== Equus caballus BCL2-associated athanogene 6 (BAG6) ==

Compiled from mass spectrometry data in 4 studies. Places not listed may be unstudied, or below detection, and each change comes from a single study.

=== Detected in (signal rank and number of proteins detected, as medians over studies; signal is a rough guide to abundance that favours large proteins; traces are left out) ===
  articular cartilage: no. 270 of 3000 (1 study)
  superficial digital flexor tendon: no. 1300 of 4600 (1 study)
  deep digital flexor tendon: no. 1200 of 3900 (1 study)
  common digital extensor tendon: no. 1200 of 3800 (1 study)
  right ventricle: no. 1600 of 4600 (1 study)
  left atrium: no. 1600 of 3800 (2 studies, 1500 to 1600)
  right atrium: no. 1700 of 3900 (2 studies, 1500 to 1800)
  left ventricle: no. 1600 of 3600 (2 studies, 1600 to 1700)